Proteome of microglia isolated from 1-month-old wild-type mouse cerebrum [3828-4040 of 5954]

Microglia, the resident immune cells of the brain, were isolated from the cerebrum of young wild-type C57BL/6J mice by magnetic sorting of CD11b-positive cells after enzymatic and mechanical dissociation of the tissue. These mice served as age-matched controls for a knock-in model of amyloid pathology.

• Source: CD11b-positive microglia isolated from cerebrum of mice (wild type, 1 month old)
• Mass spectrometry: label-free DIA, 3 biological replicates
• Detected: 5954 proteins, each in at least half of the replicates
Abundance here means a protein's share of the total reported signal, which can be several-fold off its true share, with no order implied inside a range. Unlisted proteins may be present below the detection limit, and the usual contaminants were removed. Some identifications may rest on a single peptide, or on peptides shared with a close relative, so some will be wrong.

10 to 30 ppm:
• Aamdc [Q8R0P4]
• Acsl3 [Q9CZW4]
• Actr8 [Q8R2S9]
• Adam9 [Q61072]
• Adcy7 [P51829]
• Adissp [Q9D1K7]
• Ag2 [Q3UPL5]
• Agfg2 [Q80WC7]
• Aim2 [Q91VJ1]
• Ap1g2 [O88512]
• Ap4s1 [Q9WVL1]
• Apaf1 [O88879]
• Armc1 [Q9D7A8]
• Atl2 [Q6PA06]
• Atrx [Q61687]
• Bach1 [P97302]
• Bank1 [Q80VH0]
• Bccip [Q9CWI3]
• Bicd2 [Q921C5]
• Bst2 [Q8R2Q8]
• Btd [Q8CIF4]
• C5ar1 [P30993]
• Cab39l [Q9DB16]
• Calb2 [Q08331]
• Capn3 [Q64691]
• Ccm2 [Q8K2Y9]
• Cdk4 [P30285]
• Cert1 [Q9EQG9]
• Cnot7 [Q60809]
• Copz2 [Q9JHH9]
• Coq9 [Q8K1Z0]
• Creld1 [Q91XD7]
• Cstf2t [Q8C7E9]
• Ctcf [Q61164]
• Cwc27 [Q3TKY6]
• Dctn6 [Q9WUB4]
• Dhfr [P00375]
• Dnaja4 [Q9JMC3]
• Dnajc6 [Q80TZ3]
• Dnttip2 [Q8R2M2]
• Dop1b [Q3UHQ6]
• Dph5 [Q9CWQ0]
• Eef1akmt2 [Q9D853]
• Eif2b2 [Q99LD9]
• Eif4e3 [Q9DBB5]
• Endog [O08600]
• Enpp5 [Q9EQG7]
• Eny2 [Q9JIX0]
• Eogt [Q8BYW9]
• Epx [P49290]
• Ero1a [Q8R180]
• Fam114a1 [Q9D281]
• Fbxo4 [Q8CHQ0]
• Ferry3 [Q91YN0]
• Fgg [Q8VCM7]
• Fig4 [Q91WF7]
• Flcn [Q8QZS3]
• Fto [Q8BGW1]
• Fundc1 [Q9DB70]
• Gopc [Q8BH60]
• Gorasp1 [Q91X51]
• Gpr84 [Q8CIM5]
• Gstm2 [P15626]
• Gstt2 [Q61133]
• Gtf2b [P62915]
• Gtf3c1 [Q8K284]
• Gys1 [Q9Z1E4]
• Hcn1 [O88704]
• Hdac2 [P70288]
• Heatr6 [Q6P1G0]
• Hebp1 [Q9R257]
• Hectd3 [Q3U487]
• Herc2 [Q4U2R1]
• Hmox1 [P14901]
• Hscb [Q8K3A0]
• Ifih1 [Q8R5F7]
• Igsf6 [P0C6B7]
• Inpp4b [Q6P1Y8]
• IntS13 [Q8QZV7]
• Ints3 [Q7TPD0]
• Iqsec2 [Q5DU25]
• Itga5 [P11688]
• Jtb [O88824]
• Kdm2a [P59997]
• Kif21b [Q9QXL1]
• Klhl9 [Q6ZPT1]
• Lemd2 [Q6DVA0]
• Leprotl1 [Q9CQ74]
• Lig3 [P97386]
• Llgl1 [Q80Y17]
• Lmbrd2 [Q8C561]
• Mad2l1 [Q9Z1B5]
• Map1lc3b [Q9CQV6]
• Mettl14 [Q3UIK4]
• Mrpl28 [Q9D1B9]
• Mrpl50 [Q8VDT9]
• Mrpl54 [Q9CPW3]
• Mrpl9 [Q99N94]
• Mrps23 [Q8VE22]
• Mrps5 [Q99N87]
• Msh2 [P43247]
• Msh6 [P54276]
• Myh8 [P13542]
• Ndufaf7 [Q9CWG8]
• Nek6 [Q9ES70]
• Nemf [Q8CCP0]
• Npm3 [Q9CPP0]
• Nrf1 [Q9WU00]
• Nrp1 [P97333]
• Nsdhl [Q9R1J0]
• Nt5c3b [Q3UFY7]
• Nup50 [Q9JIH2]
• Omg [Q63912]
• Paf1 [Q8K2T8]
• Pdxp [P60487]
• Pex14 [Q9R0A0]
• Pex3 [Q9QXY9]
• Phf2 [Q9WTU0]
• Phkg2 [Q9DB30]
• Phyhip [Q8K0S0]
• Pin1 [Q9QUR7]
• Pla2g7 [Q60963]
• Podxl [Q9R0M4]
• Poldip2 [Q91VA6]
• Polr2d [Q9D7M8]
• Ppfibp2 [O35711]
• Ppp1r37 [Q8BKR5]
• Prmt3 [Q922H1]
• Prtn3 [Q61096]
• Psen1 [P49769]
• Psmf1 [Q8BHL8]
• Psmg2 [Q9EST4]
• Ptdss2 [Q9Z1X2]
• Ptn [P63089]
• Ptpn9 [O35239]
• Pwp1 [Q99LL5]
• Pyroxd2 [Q3U4I7]
• Q3TQI7 (Splicing factor C9orf78 homolog)
• Q8C708 (Transmembrane protein C16orf54 homolog)
• Q9D937 (Uncharacterized protein C11orf98 homolog)
• Qrsl1 [Q9CZN8]
• Rab3c [P62823]
• Rbm27 [Q5SFM8]
• Rbm7 [Q9CQT2]
• Ripk2 [P58801]
• Rmc1 [Q8VC42]
• Rmnd1 [Q8CI78]
• Rnf14 [Q9JI90]
• Rnf31 [Q924T7]
• Rngtt [O55236]
• Romo1 [P60603]
• S1pr1 [O08530]
• Sel1l [Q9Z2G6]
• Selenoo [Q9DBC0]
• Septin3 [Q9Z1S5]
• Shmt1 [P50431]
• Siae [P70665]
• Siglec5 [Q920G3]
• Slc30a6 [Q8BJM5]
• Slc32a1 [O35633]
• Slc43a2 [Q8CGA3]
• Slc4a1 [P04919]
• Slc6a1 [P31648]
• Slc9a1 [Q61165]
• Smndc1 [Q8BGT7]
• Smyd5 [Q3TYX3]
• Snx13 [Q6PHS6]
• Soat1 [Q61263]
• Spast [Q9QYY8]
• Spg7 [Q3ULF4]
• Spryd4 [Q91WK1]
• Sptlc1 [O35704]
• Srek1 [Q8BZX4]
• Stard5 [Q9EPQ7]
• Steep1 [Q8VDP2]
• Stx2 [Q00262]
• Stx5 [Q8K1E0]
• Swi5 [Q8K3D3]
• Syne1 [Q6ZWR6]
• Tars2 [Q3UQ84]
• Tbk1 [Q9WUN2]
• Timm29 [Q8BGX2]
• Tln2 [Q71LX4]
• Tmem175 [Q9CXY1]
• Tmem176b [Q9R1Q6]
• Tmem205 [Q91XE8]
• Tmem222 [Q8BVA2]
• Tmem9b [Q9JJR8]
• Tomm5 [B1AXP6]
• Tor1a [Q9ER39]
• Tppp3 [Q9CRB6]
• Trank1 [Q8BV79]
• Trem2 [Q99NH8]
• Trmt5 [Q9D0C4]
• Trmt6 [Q8CE96]
• Tspan31 [Q9CQ88]
• Ttyh1 [Q9D3A9]
• Uap1 [Q91YN5]
• Ubn2 [Q80WC1]
• Ubr2 [Q6WKZ8]
• Ubxn7 [Q6P5G6]
• Use1 [Q9CQ56]
• Vamp4 [O70480]
• Vps13a [Q5H8C4]
• Vps37a [Q8CHS8]
• Vtn [P29788]
• Vwa8 [Q8CC88]
• Wdr18 [Q4VBE8]
• Yme1l1 [O88967]
• Zfpl1 [Q9DB43]
• Zfyve21 [Q8VCM3]
• Znfx1 [Q8R151]
• Znrd2 [P56873]